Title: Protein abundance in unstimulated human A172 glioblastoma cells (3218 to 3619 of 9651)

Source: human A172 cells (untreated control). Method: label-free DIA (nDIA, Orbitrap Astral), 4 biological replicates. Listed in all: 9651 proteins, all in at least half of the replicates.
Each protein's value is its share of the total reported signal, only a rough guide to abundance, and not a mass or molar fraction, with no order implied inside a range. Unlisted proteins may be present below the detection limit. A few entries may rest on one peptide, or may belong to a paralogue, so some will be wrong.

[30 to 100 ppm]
L-aminoadipate-semialdehyde dehydrogenase-phosphopantetheinyl transferase (AASDHPPT); Alpha-aminoadipic semialdehyde synthase, mitochondrial (AASS); Protein AATF (AATF); ATP-binding cassette sub-family B member 10, mitochondrial (ABCB10); ATP-binding cassette sub-family D member 1 (ABCD1); Active breakpoint cluster region-related protein (ABR); Short/branched chain specific acyl-CoA dehydrogenase, mitochondrial (ACADSB); Arf-GAP with coiled-coil, ANK repeat and PH domain-containing protein 2 (ACAP2); Activity-dependent neuroprotector homeobox protein (ADNP); Actin filament-associated protein 1 (AFAP1); Afadin (AFDN); Aldo-keto reductase family 1 member B10 (AKR1B10); Aldo-keto reductase family 1 member C3 (AKR1C3); RAC-alpha serine/threonine-protein kinase (AKT1); Proline-rich AKT1 substrate 1 (AKT1S1); Delta-1-pyrroline-5-carboxylate dehydrogenase, mitochondrial (ALDH4A1); RNA demethylase ALKBH5 (ALKBH5); Ankyrin-1 (ANK1); Serine/threonine-protein phosphatase 6 regulatory ankyrin repeat subunit A (ANKRD28); Serine/threonine-protein phosphatase 6 regulatory ankyrin repeat subunit C (ANKRD52); AP-1 complex subunit sigma-1A (AP1S1); AP-1 complex subunit sigma-2 (AP1S2); Amyloid beta precursor protein binding family B member 1 (APBB1); Serine/threonine-protein kinase A-Raf (ARAF).
Arf-GAP with Rho-GAP domain, ANK repeat and PH domain-containing protein 1 (ARAP1); Rho guanine nucleotide exchange factor 40 (ARHGEF40); AT-rich interactive domain-containing protein 1A (ARID1A); Arf-GAP with SH3 domain, ANK repeat and PH domain-containing protein 1 (ASAP1); Activating signal cointegrator 1 complex subunit 2 (ASCC2); Tether containing UBX domain for GLUT4 (ASPSCR1); Autophagy-related protein 16-1 (ATG16L1); Atlastin-2 (ATL2); ATP synthase F(1) complex subunit epsilon, mitochondrial (ATP5F1E/ATP5F1EP2); V-type proton ATPase 116 kDa subunit a 2 (ATP6V0A2); V-type proton ATPase 16 kDa proteolipid subunit c (ATP6V0C); V-type proton ATPase subunit D (ATP6V1D); Galactosylgalactosylxylosylprotein 3-beta-glucuronosyltransferase 3 (B3GAT3); BRISC and BRCA1-A complex member 1 (BABAM1); Beta-secretase 2 (BACE2); Branched-chain-amino-acid aminotransferase, mitochondrial (BCAT2); Branched-chain alpha-ketoacid dehydrogenase kinase (BCKDK); Bcl-2-like protein 1 (BCL2L1); Biogenesis of lysosome-related organelles complex 1 subunit 1 (BLOC1S1); Biogenesis of lysosome-related organelles complex 1 subunit 2 (BLOC1S2); Lys-63-specific deubiquitinase BRCC36 (BRCC3); BRI3-binding protein (BRI3BP); Uncharacterized protein C1orf122 (C1orf122); C2 domain-containing protein 5 (C2CD5).
Probable cysteine--tRNA ligase, mitochondrial (CARS2); Core-binding factor subunit beta (CBFB); Coiled-coil domain-containing protein 12 (CCDC12); CD276 antigen (CD276); CD81 antigen (CD81); Serine/threonine-protein kinase MRCK beta (CDC42BPB); Cdc42 effector protein 4 (CDC42EP4); Cadherin-4 (CDH4); Cyclin-dependent kinase 12 (CDK12); Cyclin-dependent kinase 4 (CDK4); Centrosomal protein of 131 kDa (CEP131); Centrosomal protein of 44 kDa (CEP44); Chromodomain-helicase-DNA-binding protein 1 (CHD1); Calcineurin B homologous protein 1 (CHP1); Chromosome transmission fidelity protein 18 homolog (CHTF18); Creatine kinase B-type (CKB); Creatine kinase M-type (CKM); Chloride channel CLIC-like protein 1 (CLCC1); CCR4-NOT transcription complex subunit 10 (CNOT10); Conserved oligomeric Golgi complex subunit 6 (COG6); Collagen alpha-2(VI) chain (COL6A2); COMM domain-containing protein 2 (COMMD2); COMM domain-containing protein 4 (COMMD4); COMM domain-containing protein 5 (COMMD5).
Coronin-7 (CORO7); Cytochrome c oxidase assembly protein COX20, mitochondrial (COX20); Carboxypeptidase D (CPD); Cleavage and polyadenylation specificity factor subunit 4 (CPSF4); Carnitine O-palmitoyltransferase 2, mitochondrial (CPT2); Probable serine carboxypeptidase CPVL (CPVL); CREB-binding protein (CREBBP); CREB-regulated transcription coactivator 1 (CRTC1); Casein kinase I isoform delta (CSNK1D); Cullin-5 (CUL5); Homeobox protein cut-like 1 (CUX1); Death-associated protein 1 (DAP); DDB1- and CUL4-associated factor 13 (DCAF13); DDB1- and CUL4-associated factor 7 (DCAF7); DDB1- and CUL4-associated factor 8 (DCAF8); Probable ATP-dependent RNA helicase DDX52 (DDX52); Desumoylating isopeptidase 1 (DESI1); Dehydrogenase/reductase SDR family member 1 (DHRS1); Disks large-associated protein 5 (DLGAP5); DNA methyltransferase 1-associated protein 1 (DMAP1); Dystrophin (DMD); DnaJ homolog subfamily B member 6 (DNAJB6); Deoxynucleotidyltransferase terminal-interacting protein 2 (DNTTIP2); Dedicator of cytokinesis protein 1 (DOCK1).
2-(3-amino-3-carboxypropyl)histidine synthase subunit 1 (DPH1); Dihydropyrimidinase-related protein 4 (DPYSL4); Dihydropyrimidinase-related protein 5 (DPYSL5); Cytoplasmic dynein 2 heavy chain 1 (DYNC2H1); Endothelin-converting enzyme 1 (ECE1); Extracellular matrix protein 1 (ECM1); Elongation factor-like GTPase 1 (EFL1); Etoposide-induced protein 2.4 homolog (EI24); Eukaryotic translation initiation factor 1A, X-chromosomal (EIF1AX); eIF-2-alpha kinase GCN2 (EIF2AK4); Engulfment and cell motility protein 2 (ELMO2); ER membrane protein complex subunit 8 (EMC8); Endoglin (ENG); GTPase Era, mitochondrial (ERAL1); General transcription and DNA repair factor IIH helicase subunit XPD (ERCC2); 3'-5' exoribonuclease 1 (ERI1); Endoplasmic reticulum lectin 1 (ERLEC1); Exocyst complex component 1 (EXOC1); Exocyst complex component 5 (EXOC5); Exosome complex component RRP42 (EXOSC7); Protein FAM162A (FAM162A); Protein FAM177A1 (FAM177A1); Protein FAM91A1 (FAM91A1); F-box/LRR-repeat protein 12 (FBXL12).
F-box only protein 22 (FBXO22); F-BAR domain only protein 2 (FCHO2); Squalene synthase (FDFT1); Formin-like protein 2 (FMNL2); Forkhead box protein K1 (FOXK1); Protein furry homolog-like (FRYL); Fibronectin type III and SPRY domain-containing protein 1 (FSD1); Ferritin light chain (FTL); Tissue alpha-L-fucosidase (FUCA1); Frataxin, mitochondrial (FXN); Guanidinoacetate N-methyltransferase (GAMT); DNA replication complex GINS protein SLD5 (GINS4); Glomulin (GLMN); Ganglioside GM2 activator (GM2A); GDP-mannose 4,6 dehydratase (GMDS); Golgin subfamily A member 4 (GOLGA4); Golgi-associated PDZ and coiled-coil motif-containing protein (GOPC); Golgi SNAP receptor complex member 1 (GOSR1); Golgi pH regulator A (GPR89A/GPR89B); General transcription factor IIE subunit 1 (GTF2E1); General transcription factor IIH subunit 2 (GTF2H2); General transcription factor 3C polypeptide 1 (GTF3C1); General transcription factor 3C polypeptide 2 (GTF3C2); General transcription factor 3C polypeptide 3 (GTF3C3).
GDH/6PGL endoplasmic bifunctional protein (H6PD); 2-hydroxyacyl-CoA lyase 1 (HACL1); Holocytochrome c-type synthase (HCCS); Methyltransferase HEMK2 (HEMK2); Probable E3 ubiquitin-protein ligase HERC1 (HERC1); HIRA-interacting protein 3 (HIRIP3); Porphobilinogen deaminase (HMBS); Histone PARylation factor 1 (HPF1); GTPase HRas (HRAS); Inactive hydroxysteroid dehydrogenase-like protein 1 (HSDL1); DNA-binding protein inhibitor ID-1 (ID1); Immediate early response 3-interacting protein 1 (IER3IP1); Interferon-induced 35 kDa protein (IFI35); Immunoglobulin superfamily DCC subclass member 4 (IGDCC4); Immortalization up-regulated protein (IMUP); Phosphatidylinositol 3,4,5-trisphosphate 5-phosphatase 2 (INPPL1); Importin-11 (IPO11); Isochorismatase domain-containing protein 2 (ISOC2); Inositol 1,4,5-trisphosphate receptor-interacting protein (ITPRIP); Influenza virus NS1A-binding protein (IVNS1ABP); Alpha-ketoglutarate dehydrogenase component 4 (KGD4); Kelch-like protein 6 (KLHL6); Lysine-rich nucleolar protein 1 (KNOP1); Importin subunit alpha-5 (KPNA1).
GTPase KRas (KRAS); Protein KRI1 homolog (KRI1); Dolichyl-diphosphooligosaccharide--protein glycosyltransferase subunit KCP2 (KRTCAP2); La-related protein 7 (LARP7); Leucine carboxyl methyltransferase 1 (LCMT1); Lipid droplet-associated hydrolase (LDAH); L-lactate dehydrogenase A-like 6B (LDHAL6B); Low-density lipoprotein receptor (LDLR); DNA ligase 1 (LIG1); LIX1-like protein (LIX1L); LIM and cysteine-rich domains protein 1 (LMCD1); Lysophosphatidylcholine acyltransferase 1 (LPCAT1); E3 ubiquitin-protein ligase LRSAM1 (LRSAM1); Cell growth-regulating nucleolar protein (LYAR); Leucine zipper transcription factor-like protein 1 (LZTFL1); Lysosomal alpha-mannosidase (MAN2B1); Microtubule-associated protein 1A (MAP1A); Dual specificity mitogen-activated protein kinase kinase 4 (MAP2K4); Mitogen-activated protein kinase 10 (MAPK10); C-Jun-amino-terminal kinase-interacting protein 3 (MAPK8IP3); E3 ubiquitin-protein ligase MARCHF5 (MARCHF5); Methyl-CpG-binding domain protein 3 (MBD3); Midasin (MDN1); MTOR-associated protein MEAK7 (MEAK7).
Mediator of RNA polymerase II transcription subunit 23 (MED23); Mediator of RNA polymerase II transcription subunit 24 (MED24); Menin (MEN1); 7SK snRNA methylphosphate capping enzyme (MEPCE); Alpha-1,3-mannosyl-glycoprotein 2-beta-N-acetylglucosaminyltransferase (MGAT1); [F-actin]-monooxygenase MICAL1 (MICAL1); [F-actin]-monooxygenase MICAL2 (MICAL2); Protein MIX23 (MIX23); Protein AF1q (MLLT11); Malonyl-CoA decarboxylase, mitochondrial (MLYCD); MOB kinase activator 1A (MOB1A); U3 small nucleolar ribonucleoprotein protein MPP10 (MPHOSPH10); Mannose-6-phosphate isomerase (MPI); MAGUK p55 subfamily member 7 (MPP7); Myelin protein zero-like protein 1 (MPZL1); Large ribosomal subunit protein bL20m (MRPL20); Large ribosomal subunit protein bL28m (MRPL28); Large ribosomal subunit protein bL33m (MRPL33); Large ribosomal subunit protein mL41 (MRPL41); Large ribosomal subunit protein mL55 (MRPL55); Small ribosomal subunit protein uS10m (MRPS10); Small ribosomal subunit protein mS35 (MRPS35); Small ribosomal subunit protein bS6m (MRPS6); 5-formyltetrahydrofolate cyclo-ligase (MTHFS).
Phosphatidylinositol-3,5-bisphosphate 3-phosphatase MTMR6 (MTMR6); Poly(A) RNA polymerase, mitochondrial (MTPAP); Methionine synthase (MTR); Protein MTSS 2 (MTSS2); Mevalonate kinase (MVK); Matrix-remodeling-associated protein 7 (MXRA7); NAD kinase 2, mitochondrial (NADK2); Asparaginyl-tRNA synthetase (NARS2); Nibrin (NBN); Nuclear cap-binding protein subunit 3 (NCBP3); NCK-interacting protein with SH3 domain (NCKIPSD); NADH dehydrogenase [ubiquinone] 1 beta subcomplex subunit 5, mitochondrial (NDUFB5); NADH dehydrogenase [ubiquinone] iron-sulfur protein 6, mitochondrial (NDUFS6); Neurofascin (NFASC); NFATC2-interacting protein (NFATC2IP); Nuclear factor NF-kappa-B p105 subunit (NFKB1); Ephexin-1 (NGEF); Protein Niban 1 (NIBAN1); Notchless protein homolog 1 (NLE1); Putative nucleoside diphosphate kinase (NME2P1); NmrA-like family domain-containing protein 1 (NMRAL1); Polynucleotide 5'-hydroxyl-kinase NOL9 (NOL9); Nucleolar protein 16 (NOP16); Ribosome biogenesis protein NOP53 (NOP53).
NPC intracellular cholesterol transporter 1 (NPC1); COUP transcription factor 2 (NR2F2); Ribosome biogenesis protein NSA2 homolog (NSA2); 5'-nucleotidase domain-containing protein 2 (NT5DC2); 5'-nucleotidase domain-containing protein 3 (NT5DC3); Acyl-coenzyme A diphosphatase NUDT19 (NUDT19); Diphosphoinositol polyphosphate phosphohydrolase NUDT4B (NUDT4B); Nucleoporin Nup37 (NUP37); Inositol polyphosphate 5-phosphatase OCRL (OCRL); Origin recognition complex subunit 2 (ORC2); ORM1-like protein 1 (ORMDL1); Ubiquitin thioesterase otulin (OTULIN); Esterase OVCA2 (OVCA2); Prolyl 3-hydroxylase 3 (P3H3); Phosphofurin acidic cluster sorting protein 1 (PACS1); Protein mono-ADP-ribosyltransferase PARP14 (PARP14); Dual specificity calcium/calmodulin-dependent 3',5'-cyclic nucleotide phosphodiesterase 1C (PDE1C); Protein disulfide-isomerase A5 (PDIA5); Peroxisomal membrane protein PEX16 (PEX16); Lysine-specific demethylase PHF2 (PHF2); PH-interacting protein (PHIP); Phosphorylase b kinase regulatory subunit beta (PHKB); Pleckstrin homology-like domain family A member 2 (PHLDA2); Phosphatidylinositol 5-phosphate 4-kinase type-2 beta (PIP4K2B).
Pleckstrin homology domain-containing family M member 2 (PLEKHM2); Phospholipid phosphatase 2 (PLPP2); Pleiotropic regulator 1 (PLRG1); Plexin-A1 (PLXNA1); Protein O-glucosyltransferase 1 (POGLUT1); DNA polymerase delta subunit 3 (POLD3); DNA-directed RNA polymerase I subunit RPA1 (POLR1A); DNA-directed RNA polymerases I and III subunit RPAC2 (POLR1D); Ribonuclease P protein subunit p29 (POP4); Suppressor of SWI4 1 homolog (PPAN); Inositol hexakisphosphate and diphosphoinositol-pentakisphosphate kinase 2 (PPIP5K2); Serine/threonine-protein phosphatase 2A 56 kDa regulatory subunit epsilon isoform (PPP2R5E); Serine/threonine-protein phosphatase 6 regulatory subunit 1 (PPP6R1); cAMP-dependent protein kinase catalytic subunit alpha (PRKACA); 5'-AMP-activated protein kinase subunit gamma-1 (PRKAG1); Receptor-type tyrosine-protein phosphatase F (PTPRF); Pseudouridylate synthase 1 homolog (PUS1); Transcriptional regulator QRICH1 (QRICH1); Sulfhydryl oxidase 2 (QSOX2); Queuine tRNA-ribosyltransferase accessory subunit 2 (QTRT2); Rab11 family-interacting protein 1 (RAB11FIP1); Ras-related protein Rab-43 (RAB43); Rab-like protein 3 (RABL3); Double-strand-break repair protein rad21 homolog (RAD21).
Ras-related protein Rap-1A (RAP1A); Retinol-binding protein 1 (RBP1); RNA 3'-terminal phosphate cyclase-like protein (RCL1); REST corepressor 3 (RCOR3); MHC class II regulatory factor RFX1 (RFX1); Rhomboid domain-containing protein 2 (RHBDD2); RILP-like protein 1 (RILPL1); RAB7A-interacting MON1-CCZ1 complex subunit 1 (RIMOC1); Ribonuclease H2 subunit A (RNASEH2A); E3 ubiquitin-protein ligase RNF114 (RNF114); E3 ubiquitin-protein ligase RING2 (RNF2); E3 ubiquitin-protein ligase RNF25 (RNF25); Ribose-5-phosphate isomerase (RPIA); Regulatory-associated protein of mTOR (RPTOR); Ras-related GTP-binding protein B (RRAGB); Ras-related GTP-binding protein D (RRAGD); Remodeling and spacing factor 1 (RSF1); Replication termination factor 2 (RTF2); Reticulon-1 (RTN1); RWD domain-containing protein 1 (RWDD1); Retinoic acid receptor RXR-beta (RXRB); Protein SAAL1 (SAAL1); Sterile alpha motif domain-containing protein 9 (SAMD9); NAD(+) hydrolase SARM1 (SARM1).
Splicing factor, arginine/serine-rich 19 (SCAF1); SR-related and CTD-associated factor 8 (SCAF8); Selenocysteine lyase (SCLY); Secernin-2 (SCRN2); Histone-lysine N-methyltransferase SETD7 (SETD7); SH3 domain-binding protein 4 (SH3BP4); Serine hydroxymethyltransferase, cytosolic (SHMT1); Leucine-rich repeat protein SHOC-2 (SHOC2); Nucleotide exchange factor SIL1 (SIL1); Sodium-coupled neutral amino acid symporter 1 (SLC38A1); SWI/SNF-related matrix-associated actin-dependent regulator of chromatin subfamily D member 2 (SMARCD2); U4/U6.U5 small nuclear ribonucleoprotein 27 kDa protein (SNRNP27); U1 small nuclear ribonucleoprotein C (SNRPC); Sorting nexin-7 (SNX7); Cohesin subunit SA-1 (STAG1); AMSH-like protease (STAMBPL1); Double-stranded RNA-binding protein Staufen homolog 2 (STAU2); Stimulator of interferon genes protein (STING1); Serine/threonine-protein kinase 3 (STK3); Syntaxin-16 (STX16); Syntaxin-6 (STX6); Surfeit locus protein 2 (SURF2); Synaptojanin-1 (SYNJ1); Synaptopodin (SYNPO).
TGF-beta-activated kinase 1 and MAP3K7-binding protein 1 (TAB1); Antigen peptide transporter 2 (TAP2); TBC1 domain family member 1 (TBC1D1); TBC1 domain family member 10B (TBC1D10B); F-box-like/WD repeat-containing protein TBL1X (TBL1X); Teneurin-3 (TENM3); Telomeric repeat-binding factor 2-interacting protein 1 (TERF2IP); Dimethyladenosine transferase 1, mitochondrial (TFB1M); Dimethyladenosine transferase 2, mitochondrial (TFB2M); Tuftelin-interacting protein 11 (TFIP11); Thymocyte nuclear protein 1 (THYN1); Mitochondrial import inner membrane translocase subunit Tim9 (TIMM9); Thymidine kinase, cytosolic (TK1); TLE family member 5 (TLE5); Protein TMED8 (TMED8); Transmembrane protein 11, mitochondrial (TMEM11); Transmembrane protein 192 (TMEM192); Transmembrane protein 70, mitochondrial (TMEM70); Transmembrane and ubiquitin-like domain-containing protein 1 (TMUB1); Mitochondrial import receptor subunit TOM6 homolog (TOMM6); Torsin-4A (TOR4A); TNF receptor-associated factor 2 (TRAF2); TNF receptor-associated factor 6 (TRAF6); E3 ubiquitin-protein ligase TRIM22 (TRIM22).
E3 ubiquitin-protein ligase TRIM33 (TRIM33); tRNA (guanine(37)-N(1))-methyltransferase (TRMT5); CCA tRNA nucleotidyltransferase 1, mitochondrial (TRNT1); Transformation/transcription domain-associated protein (TRRAP); Pseudouridylate synthase TRUB1 (TRUB1); Tetratricopeptide repeat protein 21A (TTC21A); TELO2-interacting protein 2 (TTI2); Tubulin alpha chain-like 3 (TUBAL3); Gamma-taxilin (TXLNG); Ubiquitin-associated domain-containing protein 1 (UBAC1); Ubiquitin-conjugating enzyme E2 G1 (UBE2G1); Ubiquitin-conjugating enzyme E2 Q2 (UBE2Q2); Ubiquitin-conjugating enzyme E2 R2 (UBE2R2); Ubiquitin conjugation factor E4 A (UBE4A); Ubiquitin conjugation factor E4 B (UBE4B); UBX domain-containing protein 4 (UBXN4); Unconventional prefoldin RPB5 interactor 1 (URI1); Ubiquitin carboxyl-terminal hydrolase 24 (USP24); Ubiquitin carboxyl-terminal hydrolase 40 (USP40); Vesicle-associated membrane protein 2 (VAMP2); Versican core protein (VCAN); WW domain-containing adapter protein with coiled-coil (WAC); WASH complex subunit 3 (WASHC3); WASH complex subunit 4 (WASHC4).
WD repeat-containing protein 55 (WDR55); WD repeat-containing protein 75 (WDR75); WAS/WASL-interacting protein family member 2 (WIPF2); Protein Wiz (WIZ); Exportin-6 (XPO6); YEATS domain-containing protein 4 (YEATS4); Protein YIF1A (YIF1A); 3'-5' RNA helicase YTHDC2 (YTHDC2); Zinc finger C2HC domain-containing protein 1A (ZC2HC1A); Zinc finger protein-like 1 (ZFPL1); Zinc finger MIZ domain-containing protein 2 (ZMIZ2); MYND-type zinc finger-containing chromatin reader ZMYND8 (ZMYND8); Zinc finger protein 579 (ZNF579); Cytoplasmic 60S subunit biogenesis factor ZNF622 (ZNF622); Zinc finger protein 687 (ZNF687); Zinc finger protein 98 (ZNF98); Zinc finger protein ZPR1 (ZPR1); Zinc finger ZZ-type and EF-hand domain-containing protein 1 (ZZEF1).